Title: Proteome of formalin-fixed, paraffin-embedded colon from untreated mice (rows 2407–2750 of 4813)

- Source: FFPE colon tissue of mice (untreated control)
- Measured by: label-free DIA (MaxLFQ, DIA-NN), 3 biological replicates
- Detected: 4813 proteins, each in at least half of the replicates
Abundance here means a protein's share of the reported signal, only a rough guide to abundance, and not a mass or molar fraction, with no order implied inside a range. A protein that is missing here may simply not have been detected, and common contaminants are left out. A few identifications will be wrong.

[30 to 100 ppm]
- Aamdc
- Abcc1
- Abcf2
- Ace
- Acsl1
- Aga
- Akr1c12
- Amdhd2
- Ankrd17
- Anp32e
- Ap1m1
- Ap3d1
- Ap3s1
- Arl8a
- Asf1b
- Atp8b1
- Atp9a
- Aup1
- Baz1b
- Bckdk
- Bri3bp
- Cacnb1
- Calm4
- Cask
- Cc2d1a
- Ccdc90b
- Cd163
- Cd36
- Chp1
- Ckap5
- Crmp1
- Csnk2b
- Ctnnbl1
- D17h6s53e
- Dars2
- Dazap1
- Ddx23
- Ddx42
- Deptor
- Dnaja3
- Dnajb4
- Dnajb6
- Dnajc2
- Dnm3
- Dysf
- Echdc2
- Ehbp1l1
- Elmo3
- Engase
- Exoc4
- Fahd1
- Fcgrt
- Fen1
- Fkbp15
- Grb7
- Gtf2i
- Hdac2
- Hdhd5
- Hexim1
- Hip1r
- Hnrnpll
- Hsdl2
- Hspa12b
- Ifi27l2b
- Igf2bp2
- Igf2r
- Ikbkb
- Irak4
- Kiaa2013
- Kti12
- Ktn1
- Lancl2
- Larp4
- Larp4b
- Limk2
- Lrrc40
- Lsm4
- Lsm6
- Lxn
- Lyz1
- Map7
- Mcl1
- Mcm4
- Mcm7
- Mecp2
- Mfn1
- Mix23
- Mob2
- Mpp1
- Mprip
- Mrpl11
- Mrpl13
- Mrpl53
- Mrpl58
- Mrps30
- Myadm
- Nadk2
- Naip1
- Naxe
- Ndufb9
- Nexn
- Nhp2
- Nln
- Nlrx1
- Nrp2
- Nup153
- Nup205
- Otud6b
- Pals2
- Pawr
- Pcbd2
- Pcyox1
- Pcyt2
- Pdk1
- Pgam5
- Pgghg
- Pglyrp1
- Plekho2
- Polr2a
- Polr2c
- Polr2k
- Pom121
- Ppig
- Ppp1r18
- Ppp1r21
- Prkg1
- Prrc1
- Ptpn23
- Ptrhd1
- Pxn
- Rabif
- Rap1gds1
- Rars2
- Rbbp7
- Rbm27
- Rcn1
- Rhot1
- Rnf213
- Rock1
- Rpia
- Sbf1
- Scarb2
- Scgn
- Scn7a
- Sdf2l1
- Sdr39u1
- Sel1l
- Selenoo
- Sgsm3
- Slc27a4
- Sort1
- Sphk2
- Spryd4
- Srrm1
- Stam2
- Strip1
- Sts
- Supt16h
- Syne2
- Tacc2
- Tbrg4
- Tex264
- Thumpd3
- Tmed7
- Tns2
- Trim25
- Uba6
- Uba7
- Ube2k
- Ufsp2
- Ush1c
- Usp10
- Usp15
- Usp39
- Usp47
- Vps13c
- Vps25
- Vps51
- Wdr77
- Zc3hav1
- Zpr1

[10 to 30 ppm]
- Aadac
- Acad10
- Acot8
- Acp5
- Aldh5a1
- Alg9
- Alkbh3
- Ampd2
- Ank2
- Ano10
- Ap1s1
- Arfgef1
- Arg1
- Arhgef2
- Arr3
- Ascc3
- Asns
- Atg7
- Atp6v1c1
- Atp6v1d
- B4galt5
- Bag1
- Bcap31
- Bnip1
- Brcc3
- Calb2
- Ccdc47
- Cd68
- Cdc37
- Cdc42bpb
- Cfb
- Chgb
- Clasp1
- Clip2
- Cog1
- Creb1
- Creld2
- Crocc
- Ctnnal1
- Ctsa
- Ctu1
- Cux1
- Cyp2c40
- Cyp2d22
- Dab2
- Ddx6
- Dennd10
- Dera
- Dnajc24
- Ece1
- Eef1akmt1
- Eif2b3
- Erbb2
- Erg28
- Ergic3
- Ero1a
- Exoc2
- Exosc2
- Fam114a1
- Fam114a2
- Farp2
- Fech
- Fkbp10
- Gal3st2
- Galt
- Gatad2a
- Gfer
- Glod5
- Gmpr2
- Gnb4
- Gnl1
- Golga3
- Golga7
- Grb14
- H2ac21
- Hsbp1
- Hspbp1
- Iah1
- Ifih1
- Ilkap
- Irf2bpl
- Irgq
- Itpk1
- Itsn1
- Kif1c
- Lcmt1
- Lemd2
- Lsm3
- Man2a1
- Matn4
- Metap1
- Mgam
- Mgat3
- Mrps16
- Mrps24
- Mrps26
- Mrps7
- Mtm1
- Mtx2
- Myo1b
- Nbeal2
- Nck1
- Necap1
- Nectin2
- Nherf2
- Nhsl1
- Nolc1
- Nop58
- Nup210
- Nxn
- Odr4
- Papln
- Parp4
- Parp9
- Pde2a
- Pigs
- Plekha7
- Pls3
- Pold1
- Ppm1f
- Ppp4r1
- Prkar2b
- Prps2
- Psmf1
- Pus1
- Rab11fip5
- Rab25
- Rab4a
- Rabep2
- Safb2
- Scpep1
- Sdc4
- Serhl
- Sigmar1
- Sirt5
- Slc25a22
- Slc35b2
- Slc35c1
- Slc44a4
- Smc2
- Sorl1
- Sowahc
- Speg
- Srpra
- Stk38
- Syngr3
- Taok3
- Tbcc
- Thoc6
- Tmem63a
- Trappc4
- Trappc9
- Trip6
- Tuba8
- Txn2
- Ubap2l
- Ubxn1
- Uck1
- Upp1
- Vps4a
- Wbp11
- Wdr81
- Zzef1